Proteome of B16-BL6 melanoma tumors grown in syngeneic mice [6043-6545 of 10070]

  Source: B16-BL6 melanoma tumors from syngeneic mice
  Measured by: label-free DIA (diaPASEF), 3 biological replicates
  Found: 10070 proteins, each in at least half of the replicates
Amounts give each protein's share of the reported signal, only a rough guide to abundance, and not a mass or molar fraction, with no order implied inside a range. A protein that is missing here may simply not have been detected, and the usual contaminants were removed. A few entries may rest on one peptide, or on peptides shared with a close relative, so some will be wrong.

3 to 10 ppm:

| symbol | description |
| --- | --- |
| Aagab | Alpha- and gamma-adaptin-binding protein p34 |
| Aar2 | Protein AAR2 homolog |
| Abca3 | Phospholipid-transporting ATPase ABCA3 |
| Abhd17a | Alpha/beta hydrolase domain-containing protein 17A |
| Abhd18 | Protein ABHD18 |
| Acot11 | Acyl-coenzyme A thioesterase 11 |
| Actr3b | Actin-related protein 3B |
| Actr8 | Actin-related protein 8 |
| Adck5 | Uncharacterized aarF domain-containing protein kinase 5 |
| Add2 | Beta-adducin |
| Adgra2 | Adhesion G protein-coupled receptor A2 |
| Adipor1 | Adiponectin receptor protein 1 |
| Aen | Apoptosis-enhancing nuclease |
| Ak6 | Adenylate kinase isoenzyme 6 |
| Akap13 | A-kinase anchor protein 13 |
| Aldh1b1 | Aldehyde dehydrogenase X, mitochondrial |
| Alx1 | ALX homeobox protein 1 |
| Angptl6 | Angiopoietin-related protein 6 |
| Ankrd28 | Serine/threonine-protein phosphatase 6 regulatory ankyrin repeat subunit A |
| Ano1 | Anoctamin-1 |
| Ap4m1 | AP-4 complex subunit mu-1 |
| Ap5b1 | AP-5 complex subunit beta-1 |
| Ap5s1 | AP-5 complex subunit sigma-1 |
| Ap5z1 | AP-5 complex subunit zeta-1 |
| Apba3 | Amyloid-beta A4 precursor protein-binding family A member 3 |
| Apof | Apolipoprotein F |
| Aqp11 | Aquaporin-11 |
| Arb2a | Cotranscriptional regulator ARB2A |
| Arhgap25 | Rho GTPase-activating protein 25 |
| Arid4a | AT-rich interactive domain-containing protein 4A |
| Arih2 | E3 ubiquitin-protein ligase ARIH2 |
| Armc5 | Armadillo repeat-containing protein 5 |
| Art3 | Ecto-ADP-ribosyltransferase 3 |
| Asf1b | Histone chaperone ASF1B |
| Atg4a | Cysteine protease ATG4A |
| Atg4d | Cysteine protease ATG4D |
| B4galt3 | Beta-1,4-galactosyltransferase 3 |
| Bcam | Basal cell adhesion molecule |
| Bcl10 | B-cell lymphoma/leukemia 10 |
| Bdh2 | Dehydrogenase/reductase SDR family member 6 |
| Bloc1s3 | Biogenesis of lysosome-related organelles complex 1 subunit 3 |
| Bltp2 | Bridge-like lipid transfer protein family member 2 |
| Bltp3b | Bridge-like lipid transfer protein family member 3B |
| Bmpr2 | Bone morphogenetic protein receptor type-2 |
| Borcs7 | BLOC-1-related complex subunit 7 |
| Brap | BRCA1-associated protein |
| Brca1 | Breast cancer type 1 susceptibility protein homolog |
| Brf1 | Transcription factor IIIB 90 kDa subunit |
| Brms1l | Breast cancer metastasis-suppressor 1-like protein |
| Bsdc1 | BSD domain-containing protein 1 |
| Capn5 | Calpain-5 |
| Casp2 | Caspase-2 |
| Ccdc137 | Coiled-coil domain-containing protein 137 |
| Ccdc59 | Thyroid transcription factor 1-associated protein 26 |
| Ccdc88c | Protein Daple |
| Ccnd1 | G1/S-specific cyclin-D1 |
| Ccnd2 | G1/S-specific cyclin-D2 |
| Ccny | Cyclin-Y |
| Cd14 | Monocyte differentiation antigen CD14 |
| Cd48 | CD48 antigen |
| Cd99 | CD99 antigen |
| Cdc27 | Cell division cycle protein 27 homolog |
| Cdc42se1 | CDC42 small effector protein 1 |
| Cdc42se2 | CDC42 small effector protein 2 |
| Cdh2 | Cadherin-2 |
| Cdk5rap2 | CDK5 regulatory subunit-associated protein 2 |
| Cdr2l | Cerebellar degeneration-related protein 2-like |
| Cep41 | Centrosomal protein of 41 kDa |
| Cep89 | Centrosomal protein of 89 kDa |
| Cfap418 | Cilia- and flagella-associated protein 418 |
| Cgrrf1 | Cell growth regulator with RING finger domain protein 1 |
| Chadl | Chondroadherin-like protein |
| Chd1l | Chromodomain-helicase-DNA-binding protein 1-like |
| Chd6 | Chromodomain-helicase-DNA-binding protein 6 |
| Chtf8 | Chromosome transmission fidelity protein 8 homolog |
| Churc1 | Protein Churchill |
| Ciao3 | Cytosolic iron-sulfur assembly component 3 |
| Clasrp | CLK4-associating serine/arginine rich protein |
| Clstn1 | Calsyntenin-1 |
| Cmtm4 | CKLF-like MARVEL transmembrane domain-containing protein 4 |
| Cnot4 | CCR4-NOT transcription complex subunit 4 |
| Cnot6 | CCR4-NOT transcription complex subunit 6 |
| Cnot6l | CCR4-NOT transcription complex subunit 6-like |
| Cnp | 2',3'-cyclic-nucleotide 3'-phosphodiesterase |
| Cnrip1 | CB1 cannabinoid receptor-interacting protein 1 |
| Col5a2 | Collagen alpha-2(V) chain |
| Coq2 | 4-hydroxybenzoate polyprenyltransferase, mitochondrial |
| Cox17 | Cytochrome c oxidase copper chaperone |
| Cpb2 | Carboxypeptidase B2 |
| Csnk1e | Casein kinase I isoform epsilon |
| Ctif | CBP80/20-dependent translation initiation factor |
| Ctnna2 | Catenin alpha-2 |
| Ctns | Cystinosin |
| Ctse | Cathepsin E |
| Cubn | Cubilin |
| Dcaf5 | DDB1- and CUL4-associated factor 5 |
| Dcp1a | mRNA-decapping enzyme 1A |
| Ddah2 | Putative hydrolase DDAH2 |
| Ddhd1 | Phospholipase DDHD1 |
| Ddr1 | Epithelial discoidin domain-containing receptor 1 |
| Dennd6a | Protein DENND6A |
| Dffa | DNA fragmentation factor subunit alpha |
| Dhdds | Dehydrodolichyl diphosphate synthase complex subunit Dhdds |
| Dhrs3 | Short-chain dehydrogenase/reductase 3 |
| Diaph2 | Protein diaphanous homolog 2 |
| Dip2a | Disco-interacting protein 2 homolog A |
| Dipk1a | Divergent protein kinase domain 1A |
| Dkk3 | Dickkopf-related protein 3 |
| Dnah8 | Dynein axonemal heavy chain 8 |
| Dnajc21 | DnaJ homolog subfamily C member 21 |
| Dnajc30 | DnaJ homolog subfamily C member 30, mitochondrial |
| Dnttip2 | Deoxynucleotidyltransferase terminal-interacting protein 2 |
| Dock3 | Dedicator of cytokinesis protein 3 |
| Dock5 | Dedicator of cytokinesis protein 5 |
| Dock9 | Dedicator of cytokinesis protein 9 |
| Dph5 | Diphthine methyl ester synthase |
| Dpt | Dermatopontin |
| Dram2 | DNA damage-regulated autophagy modulator protein 2 |
| Dse | Dermatan-sulfate epimerase |
| Dstyk | Dual serine/threonine and tyrosine protein kinase |
| Dusp12 | Dual specificity protein phosphatase 12 |
| Dusp19 | Dual specificity protein phosphatase 19 |
| Ect2 | Protein ECT2 |
| Efcab14 | EF-hand calcium-binding domain-containing protein 14 |
| Elovl1 | Very long chain fatty acid elongase 1 |
| Elovl5 | Very long chain fatty acid elongase 5 |
| Emsy | BRCA2-interacting transcriptional repressor EMSY |
| Epg5 | Ectopic P granules protein 5 homolog |
| Epm2aip1 | EPM2A-interacting protein 1 |
| Epn1 | Epsin-1 |
| Eps8l2 | Epidermal growth factor receptor kinase substrate 8-like protein 2 |
| Ercc5 | DNA excision repair protein ERCC-5 |
| Ero1b | ERO1-like protein beta |
| Evc | EvC complex member EVC |
| Exoc3l4 | Exocyst complex component 3-like protein 4 |
| Exoc6 | Exocyst complex component 6 |
| Exosc5 | Exosome complex component RRP46 |
| Ext1 | Exostosin-1 |
| Eya1 | Protein phosphatase EYA1 |
| F5 | Coagulation factor V |
| F8a1 | 40-kDa huntingtin-associated protein |
| Fabp7 | Fatty acid-binding protein, brain |
| Faim | Fas apoptotic inhibitory molecule 1 |
| Fam120c | Constitutive coactivator of PPAR-gamma-like protein 2 |
| Fam32a | Protein FAM32A |
| Fbxl7 | F-box/LRR-repeat protein 7 |
| Fbxo28 | F-box only protein 28 |
| Fbxo6 | F-box only protein 6 |
| Fcn1 | Ficolin-1 |
| Filip1 | Filamin-A-interacting protein 1 |
| Fmnl3 | Formin-like protein 3 |
| Fnbp1l | Formin-binding protein 1-like |
| Foxp1 | Forkhead box protein P1 |
| Fras1 | Extracellular matrix organizing protein FRAS1 |
| Frk | Tyrosine-protein kinase FRK |
| Fxyd5 | FXYD domain-containing ion transport regulator 5 |
| G6pc3 | Glucose-6-phosphatase 3 |
| Galt | Galactose-1-phosphate uridylyltransferase |
| Gas7 | Growth arrest-specific protein 7 |
| Gatm | Glycine amidinotransferase, mitochondrial |
| Ggact | Gamma-glutamylaminecyclotransferase |
| Ggt5 | Glutathione hydrolase 5 proenzyme |
| Gmeb2 | Glucocorticoid modulatory element-binding protein 2 |
| Gorab | RAB6-interacting golgin |
| Gpatch8 | G patch domain-containing protein 8 |
| Gpc6 | Glypican-6 |
| Gpcpd1 | Glycerophosphocholine phosphodiesterase GPCPD1 |
| Gpn1 | GPN-loop GTPase 1 |
| Gpr180 | Integral membrane protein GPR180 |
| Gtf2h2 | General transcription factor IIH subunit 2 |
| Gvin1 | Interferon-induced very large GTPase 1 |
| H2-Aa | H-2 class II histocompatibility antigen, A-D alpha chain |
| H2ax | Histone H2AX |
| Haus2 | HAUS augmin-like complex subunit 2 |
| Hdac10 | Polyamine deacetylase HDAC10 |
| Helz2 | 3'-5' exoribonuclease HELZ2 |
| Hilpda | Hypoxia-inducible lipid droplet-associated protein |
| Hk3 | Hexokinase-3 |
| Homer3 | Homer protein homolog 3 |
| Ica1 | Islet cell autoantigen 1 |
| Icam1 | Intercellular adhesion molecule 1 |
| Ift25 | Intraflagellar transport protein 25 homolog |
| Igfals | Insulin-like growth factor-binding protein complex acid labile subunit |
| Il18 | Interleukin-18 |
| Inpp5d | Phosphatidylinositol 3,4,5-trisphosphate 5-phosphatase 1 |
| Ints15 | Integrator complex subunit 15 |
| Ip6k1 | Inositol hexakisphosphate kinase 1 |
| Ireb2 | Iron-responsive element-binding protein 2 |
| Itga3 | Integrin alpha-3 |
| Itprid2 | Protein ITPRID2 |
| Jund | Transcription factor JunD |
| Katna1 | Katanin p60 ATPase-containing subunit A1 |
| Kcnab1 | Voltage-gated potassium channel subunit beta-1 |
| Kctd5 | BTB/POZ domain-containing protein KCTD5 |
| Kif16b | Kinesin-like protein KIF16B |
| Kin | DNA/RNA-binding protein KIN17 |
| Klhdc10 | Kelch domain-containing protein 10 |
| Lbp | Lipopolysaccharide-binding protein |
| Lcat | Phosphatidylcholine-sterol acyltransferase |
| Leprotl1 | Leptin receptor overlapping transcript-like 1 |
| Lilrb4a | Leukocyte immunoglobulin-like receptor subfamily B member 4A |
| Lrrn4cl | LRRN4 C-terminal-like protein |
| LRWD1 | Leucine-rich repeat and WD repeat-containing protein 1 |
| Lsm10 | U7 snRNA-associated Sm-like protein LSm10 |
| Lsm11 | U7 snRNA-associated Sm-like protein LSm11 |
| Lyst | Lysosomal-trafficking regulator |
| Lzts2 | Leucine zipper putative tumor suppressor 2 |
| Maff | Transcription factor MafF |
| Map1a | Microtubule-associated protein 1A |
| Map3k7 | Mitogen-activated protein kinase kinase kinase 7 |
| Marveld1 | MARVEL domain-containing protein 1 |
| Mau2 | MAU2 chromatid cohesion factor homolog |
| Max | Protein max |
| Mblac2 | Acyl-coenzyme A thioesterase MBLAC2 |
| Mbnl3 | Muscleblind-like protein 3 |
| Mbtps2 | Membrane-bound transcription factor site-2 protease |
| Mdm2 | E3 ubiquitin-protein ligase Mdm2 |
| Mea1 | Male-enhanced antigen 1 |
| Med10 | Mediator of RNA polymerase II transcription subunit 10 |
| Med13 | Mediator of RNA polymerase II transcription subunit 13 |
| Med15 | Mediator of RNA polymerase II transcription subunit 15 |
| Med22 | Mediator of RNA polymerase II transcription subunit 22 |
| Med4 | Mediator of RNA polymerase II transcription subunit 4 |
| Med7 | Mediator of RNA polymerase II transcription subunit 7 |
| Med9 | Mediator of RNA polymerase II transcription subunit 9 |
| Mef2d | Myocyte-specific enhancer factor 2D |
| Mettl14 | N(6)-adenosine-methyltransferase non-catalytic subunit METTL14 |
| Mettl15 | 12S rRNA N(4)-cytidine methyltransferase METTL15 |
| Mettl17 | Ribosome assembly protein METTL17, mitochondrial |
| Mettl21A | Protein N-lysine methyltransferase METTL21A |
| Mettl3 | N(6)-adenosine-methyltransferase catalytic subunit METTL3 |
| Mfap2 | Microfibrillar-associated protein 2 |
| Micos10 | MICOS complex subunit Mic10 |
| Micu2 | Calcium uptake protein 2, mitochondrial |
| Micu3 | Calcium uptake protein 3, mitochondrial |
| Mief1 | Mitochondrial dynamics protein MID51 |
| Mindy4 | Probable ubiquitin carboxyl-terminal hydrolase MINDY-4 |
| Mis18bp1 | Mis18-binding protein 1 |
| Mkrn1 | E3 ubiquitin-protein ligase makorin-1 |
| Mmp3 | Stromelysin-1 |
| Mms22l | Protein MMS22-like |
| Mnat1 | CDK-activating kinase assembly factor MAT1 |
| Mndal | Myeloid cell nuclear differentiation antigen-like protein |
| Mns1 | Meiosis-specific nuclear structural protein 1 |
| Mon1b | Vacuolar fusion protein MON1 homolog B |
| Mpo | Myeloperoxidase |
| Mrpl34 | Large ribosomal subunit protein bL34m |
| Msr1 | Macrophage scavenger receptor types I and II |
| Mterf4 | Transcription termination factor 4, mitochondrial |
| Mtf2 | Metal-response element-binding transcription factor 2 |
| Mtfr1 | Mitochondrial fission regulator 1 |
| Mto1 | 5-taurinomethyluridine-[tRNA] synthase subunit MTO1, mitochondrial |
| Mtrf1l | Peptide chain release factor 1-like, mitochondrial |
| Mug2 | Murinoglobulin-2 |
| Mul1 | Mitochondrial ubiquitin ligase activator of NFKB 1 |
| Myd88 | Myeloid differentiation primary response protein MyD88 |
| Myrf | Myelin regulatory factor |
| Mzt2 | Mitotic-spindle organizing protein 2 |
| Nadsyn1 | Glutamine-dependent NAD(+) synthetase |
| Naf1 | H/ACA ribonucleoprotein complex non-core subunit NAF1 |
| Nat8f5 | Probable N-acetyltransferase family 8 member 5 |
| Nat8f7/Nat8f3 | N-acetyltransferase family 8 member 7 |
| Ncapd3 | Condensin-2 complex subunit D3 |
| Ncf2 | Neutrophil cytosol factor 2 |
| Nckipsd | NCK-interacting protein with SH3 domain |
| Ncoa6 | Nuclear receptor coactivator 6 |
| Nf2 | Merlin |
| Nfia | Nuclear factor 1 A-type |
| Nfx1 | Transcriptional repressor NF-X1 |
| Nhlrc3 | NHL repeat-containing protein 3 |
| Ninj1 | Ninjurin-1 |
| Nipa1 | Magnesium transporter NIPA1 |
| Nipa2 | Magnesium transporter NIPA2 |
| Nkiras2 | NF-kappa-B inhibitor-interacting Ras-like protein 2 |
| Nom1 | Nucleolar MIF4G domain-containing protein 1 |
| Nphp1 | Nephrocystin-1 |
| Nr2f2 | COUP transcription factor 2 |
| Nsmce3 | Non-structural maintenance of chromosomes element 3 homolog |
| Ntan1 | Protein N-terminal asparagine amidohydrolase |
| Nudt16 | U8 snoRNA-decapping enzyme |
| Nudt8 | Mitochondrial coenzyme A diphosphatase NUDT8 |
| Numb | Protein numb homolog |
| Nusap1 | Nucleolar and spindle-associated protein 1 |
| Oard1 | ADP-ribose glycohydrolase OARD1 |
| Orai2 | Protein orai-2 |
| Otud7a | OTU domain-containing protein 7A |
| P01630 | Ig kappa chain V-II region 7S34.1 |
| P01723 | Ig lambda-1 chain V region |
| P01787 | Ig heavy chain V regions TEPC 15/S107/HPCM1/HPCM2/HPCM3 |
| P01801 | Ig heavy chain V-III region J606 |
| P01878 | Ig alpha chain C region |
| P2ry10 | Putative P2Y purinoceptor 10 |
| P2ry2 | P2Y purinoceptor 2 |
| P3h3 | Prolyl 3-hydroxylase 3 |
| Pacs2 | Phosphofurin acidic cluster sorting protein 2 |
| Pank2 | Pantothenate kinase 2, mitochondrial |
| Panx1 | Pannexin-1 |
| Parp14 | Protein mono-ADP-ribosyltransferase PARP14 |
| Pcgf2 | Polycomb group RING finger protein 2 |
| Pdf | Peptide deformylase, mitochondrial |
| Pex11a | Peroxisomal membrane protein 11A |
| Pex19 | Peroxisomal biogenesis factor 19 |
| Pglyrp2 | N-acetylmuramoyl-L-alanine amidase |
| Phactr4 | Phosphatase and actin regulator 4 |
| Pigq | Phosphatidylinositol N-acetylglucosaminyltransferase subunit Q |
| Pkp4 | Plakophilin-4 |
| Plbd1 | Phospholipase B-like 1 |
| Plekha8 | Pleckstrin homology domain-containing family A member 8 |
| Plekhh3 | Pleckstrin homology domain-containing family H member 3 |
| Plk2 | Serine/threonine-protein kinase PLK2 |
| Pol | Retrovirus-related Pol polyprotein |
| Pomgnt2 | Protein O-linked-mannose beta-1,4-N-acetylglucosaminyltransferase 2 |
| Ppcdc | Phosphopantothenoylcysteine decarboxylase |
| Ppil2 | RING-type E3 ubiquitin-protein ligase PPIL2 |
| Prdm16 | Histone-lysine N-methyltransferase PRDM16 |
| Prpf40b | Pre-mRNA-processing factor 40 homolog B |
| Prss23 | Serine protease 23 |
| Prune2 | Protein prune homolog 2 |
| Ptgfrn | Prostaglandin F2 receptor negative regulator |
| Ptgs1 | Prostaglandin G/H synthase 1 |
| Ptpn21 | Tyrosine-protein phosphatase non-receptor type 21 |
| Ptprj | Receptor-type tyrosine-protein phosphatase eta |
| Pus3 | tRNA pseudouridine(38/39) synthase |
| Pus7 | Pseudouridylate synthase 7 homolog |
| Pus7l | Pseudouridylate synthase PUS7L |
| Pusl1 | tRNA pseudouridine synthase-like 1 |
| Pxylp1 | 2-phosphoxylose phosphatase 1 |
| Q5XFZ0 | UPF0711 protein C18orf21 homolog |
| Q80WR5 | UPF0688 protein C1orf174 homolog |
| Qser1 | Glutamine and serine-rich protein 1 |
| Rab39b | Ras-related protein Rab-39B |
| Rabgap1l | Rab GTPase-activating protein 1-like |
| Rad51c | DNA repair protein RAD51 homolog 3 |
| Rad52 | DNA repair protein RAD52 homolog |
| Rasip1 | Ras-interacting protein 1 |
| Rbfa | Putative ribosome-binding factor A, mitochondrial |
| Rbms3 | RNA-binding motif, single-stranded-interacting protein 3 |
| Rbp1 | Retinol-binding protein 1 |
| Recql | ATP-dependent DNA helicase Q1 |
| Rel | Proto-oncogene c-Rel |
| Repin1 | DNA-binding protein REPIN1 |
| Rgl3 | Ral guanine nucleotide dissociation stimulator-like 3 |
| Rgs3 | Regulator of G-protein signaling 3 |
| Riok1 | Serine/threonine-protein kinase RIO1 |
| Riok2 | Serine/threonine-protein kinase RIO2 |
| Riox1 | Ribosomal oxygenase 1 |
| Ripor1 | Rho family-interacting cell polarization regulator 1 |
| Rnf130 | E3 ubiquitin-protein ligase RNF130 |
| Rnf26 | E3 ubiquitin-protein ligase RNF26 |
| Rngtt | mRNA-capping enzyme |
| Rps6ka4 | Ribosomal protein S6 kinase alpha-4 |
| Rrp36 | Ribosomal RNA processing protein 36 homolog |
| Rrp7a | Ribosomal RNA-processing protein 7 homolog A |
| Rsbn1 | Lysine-specific demethylase 9 |
| Runx2 | Runt-related transcription factor 2 |
| Sacs | Sacsin |
| Sap30l | Histone deacetylase complex subunit SAP30L |
| Saysd1 | SAYSvFN domain-containing protein 1 |
| Scyl3 | Protein-associating with the carboxyl-terminal domain of ezrin |
| Sdhaf1 | Succinate dehydrogenase assembly factor 1, mitochondrial |
| Sdhaf2 | Succinate dehydrogenase assembly factor 2, mitochondrial |
| Sdhaf4 | Succinate dehydrogenase assembly factor 4, mitochondrial |
| Selenop | Selenoprotein P |
| Septin6 | Septin-6 |
| Sergef | Secretion-regulating guanine nucleotide exchange factor |
| Serpinb2 | Plasminogen activator inhibitor 2, macrophage |
| Serpine2 | Glia-derived nexin |
| Setd2 | Histone-lysine N-methyltransferase SETD2 |
| Sfn | 14-3-3 protein sigma |
| Sgcb | Beta-sarcoglycan |
| Sgk3 | Serine/threonine-protein kinase Sgk3 |
| Sgpp1 | Sphingosine-1-phosphate phosphatase 1 |
| Shisa4 | Protein shisa-4 |
| Shoc2 | Leucine-rich repeat protein SHOC-2 |
| Sike1 | Suppressor of IKBKE 1 |
| Sirt6 | NAD-dependent protein deacylase sirtuin-6 |
| Six4 | Homeobox protein SIX4 |
| Ska2 | SKA complex subunit 2 |
| Slain2 | SLAIN motif-containing protein 2 |
| Slc19a1 | Reduced folate transporter |
| Slc25a29 | Mitochondrial basic amino acids transporter |
| Slc29a3 | Equilibrative nucleoside transporter 3 |
| Slc35a3 | UDP-N-acetylglucosamine transporter |
| Slc35a5 | UDP-sugar transporter protein SLC35A5 |
| Slc39a11 | Zinc transporter ZIP11 |
| Slc45a2 | Membrane-associated transporter protein |
| Slc52a2 | Solute carrier family 52, riboflavin transporter, member 2 |
| Slc5a6 | Sodium-dependent multivitamin transporter |
| Slc6a17 | Sodium-dependent neutral amino acid transporter SLC6A17 |
| Slc9a1 | Sodium/hydrogen exchanger 1 |
| Slc9a9 | Sodium/hydrogen exchanger 9 |
| Smad5 | Mothers against decapentaplegic homolog 5 |
| Smg6 | Telomerase-binding protein EST1A |
| Smim7 | Small integral membrane protein 7 |
| Smn1 | Survival motor neuron protein |
| Smyd3 | Histone-lysine N-methyltransferase SMYD3 |
| Snrnp25 | U11/U12 small nuclear ribonucleoprotein 25 kDa protein |
| Snx16 | Sorting nexin-16 |
| Snx25 | Sorting nexin-25 |
| Snx30 | Sorting nexin-30 |
| Sox5 | Transcription factor SOX-5 |
| Sphk2 | Sphingosine kinase 2 |
| Spice1 | Spindle and centriole-associated protein 1 |
| Spin4 | Spindlin-4 |
| Sra1 | Steroid receptor RNA activator 1 |
| Ssbp3 | Single-stranded DNA-binding protein 3 |
| St3gal2 | CMP-N-acetylneuraminate-beta-galactosamide-alpha-2,3-sialyltransferase 2 |
| Stambpl1 | AMSH-like protease |
| Stard3 | StAR-related lipid transfer protein 3 |
| Stard5 | StAR-related lipid transfer protein 5 |
| Stau2 | Double-stranded RNA-binding protein Staufen homolog 2 |
| Stk11 | Serine/threonine-protein kinase STK11 |
| Ston1 | Stonin-1 |
| Svil | Supervillin |
| Sytl5 | Synaptotagmin-like protein 5 |
| Taf1 | Transcription initiation factor TFIID subunit 1 |
| Taf6l | TAF6-like RNA polymerase II p300/CBP-associated factor-associated factor 65 kDa subunit 6L |
| Taf7 | Transcription initiation factor TFIID subunit 7 |
| Tanc1 | Protein TANC1 |
| Tbc1d2 | TBC1 domain family member 2A |
| Tbck | TBC domain-containing protein kinase-like protein |
| Tbpl1 | TATA box-binding protein-like 1 |
| Tcaf2 | TRPM8 channel-associated factor 2 |
| Tcf25 | Ribosome quality control complex subunit TCF25 |
| Tdrd3 | Tudor domain-containing protein 3 |
| Terf2 | Telomeric repeat-binding factor 2 |
| Thap12 | 52 kDa repressor of the inhibitor of the protein kinase |
| Thtpa | Thiamine-triphosphatase |
| Tjap1 | Tight junction-associated protein 1 |
| Tlcd1 | TLC domain-containing protein 1 |
| Tle3 | Transducin-like enhancer protein 3 |
| Tlk1 | Serine/threonine-protein kinase tousled-like 1 |
| Tlk2 | Serine/threonine-protein kinase tousled-like 2 |
| Tlr13 | Toll-like receptor 13 |
| Tm2d2 | TM2 domain-containing protein 2 |
| Tma16 | Translation machinery-associated protein 16 |
| Tmco6 | Transmembrane and coiled-coil domain-containing protein 6 |
| Tmem120b | Transmembrane protein 120B |
| Tmem128 | Transmembrane protein 128 |
| Tmem186 | Transmembrane protein 186 |
| Tmem231 | Transmembrane protein 231 |
| Tmem38b | Trimeric intracellular cation channel type B |
| Tmem67 | Meckelin |
| Tpgs1 | Tubulin polyglutamylase complex subunit 1 |
| Tpmt | Thiopurine S-methyltransferase |
| Tprkb | EKC/KEOPS complex subunit Tprkb |
| Tpst2 | Protein-tyrosine sulfotransferase 2 |
| Trappc10 | Trafficking protein particle complex subunit 10 |
| Trex1 | Three-prime repair exonuclease 1 |
| Trim11 | E3 ubiquitin-protein ligase TRIM11 |
| Trip10 | Cdc42-interacting protein 4 |
| Trub1 | Pseudouridylate synthase TRUB1 |
| Tsc1 | Hamartin |
| Tsc2 | Tuberin |
| Tsen54 | tRNA-splicing endonuclease subunit Sen54 |
| Ttc12 | Tetratricopeptide repeat protein 12 |
| Ttc17 | Tetratricopeptide repeat protein 17 |
| Ttc21b | Tetratricopeptide repeat protein 21B |
| Ttc7a | Tetratricopeptide repeat protein 7A |
| Tti1 | TELO2-interacting protein 1 homolog |
| Ttk | Dual specificity protein kinase TTK |
| Ttyh3 | Protein tweety homolog 3 |
| Tubb2b | Tubulin beta-2B chain |
| Tubgcp4 | Gamma-tubulin complex component 4 |
| Tubgcp6 | Gamma-tubulin complex component 6 |
| Tysnd1 | Peroxisomal leader peptide-processing protease |
| Tyw5 | tRNA wybutosine-synthesizing protein 5 |
| Ube2g1 | Ubiquitin-conjugating enzyme E2 G1 |
| Ubiad1 | UbiA prenyltransferase domain-containing protein 1 |
| Ubxn8 | UBX domain-containing protein 8 |
| Unc13d | Protein unc-13 homolog D |
| Usp36 | Ubiquitin carboxyl-terminal hydrolase 36 |
| Usp6nl | USP6 N-terminal-like protein |
| Vps37a | Vacuolar protein sorting-associated protein 37A |
| Vps72 | Vacuolar protein sorting-associated protein 72 homolog |
| Wasf1 | Actin-binding protein WASF1 |
| Wdr35 | WD repeat-containing protein 35 |
| Wdr47 | WD repeat-containing protein 47 |
| Wdr54 | WD repeat-containing protein 54 |
| Wdr76 | WD repeat-containing protein 76 |
| Wdr83os | PAT complex subunit Asterix |
| Wdr90 | WD repeat-containing protein 90 |
| Wdtc1 | WD and tetratricopeptide repeats protein 1 |
| Wwc2 | Protein WWC2 |
| Xdh | Xanthine dehydrogenase/oxidase |
| Xkr6 | XK-related protein 6 |
| Yipf2 | Protein YIPF2 |
| Yju2 | Splicing factor YJU2 |
| Zbp1 | Z-DNA-binding protein 1 |
| Zbtb33 | Transcriptional regulator Kaiso |
| Zcchc17 | Zinc finger CCHC domain-containing protein 17 |
| Zdhhc20 | Palmitoyltransferase ZDHHC20 |
| Zdhhc3 | Palmitoyltransferase ZDHHC3 |
| Zfyve16 | Zinc finger FYVE domain-containing protein 16 |
| Zhx1 | Zinc fingers and homeoboxes protein 1 |
| Znf24 | Zinc finger protein 24 |
| Znf414 | Zinc finger protein 414 |
| Znf462 | Zinc finger protein 462 |
| Znf516 | Zinc finger protein 516 |
| Znf692 | Zinc finger protein 692 |
| Znf771 | Zinc finger protein 771 |
| Znf865 | Zinc finger protein 865 |
| Znhit2 | Zinc finger HIT domain-containing protein 2 |